# DUF4136 domain-containing protein (BT_1073) in Bacteroides thetaiotaomicron

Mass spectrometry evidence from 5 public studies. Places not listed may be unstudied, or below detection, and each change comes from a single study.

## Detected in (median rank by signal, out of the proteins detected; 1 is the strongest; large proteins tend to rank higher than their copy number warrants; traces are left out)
cultured cells (Bacteroides thetaiotaomicron with Agathobacter rectalis): #390 of 2000 (1 study)
cultured cells: #500 of 2000 (3 studies, 490 to 650)

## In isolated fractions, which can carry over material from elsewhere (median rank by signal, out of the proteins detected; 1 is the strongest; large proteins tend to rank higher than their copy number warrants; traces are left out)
cultured cells, outer membrane vesicles: #140 of 760 (1 study)
cultured cells, membranes: #290 of 3200 (1 study)

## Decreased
glucose-6-phosphate dehydrogenase (BT1221) deletion vs wild type [outer membrane vesicles from cultures of Bacteroides thetaiotaomicron VPI-5482]: 3.9x (n=5)
BT1221 (G6PDH) deletion vs wild type [whole cells of Bacteroides thetaiotaomicron VPI-5482]: 11x (n=6)
rokA (glucokinase) deletion vs wild type [whole cells of Bacteroides thetaiotaomicron VPI-5482]: 53x (n=5)
rokA deletion in ppGpp0 background vs ppGpp0 alone [whole cells of Bacteroides thetaiotaomicron VPI-5482]: 26x (n=6)